# XP_003355292 ATP synthase F(0) complex subunit B1, mitochondrial in Sus scrofa

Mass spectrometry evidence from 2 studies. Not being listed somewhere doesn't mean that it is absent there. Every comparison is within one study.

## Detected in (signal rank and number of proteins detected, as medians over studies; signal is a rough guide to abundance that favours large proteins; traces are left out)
liver | #380 of 1500 (1 study)
adenohypophysis | #750 of 2600 (1 study)

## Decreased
liver of two-year-old female pigs; MIDY (mutant INS gene induced diabetes) vs wild type: 2.5× (n=4)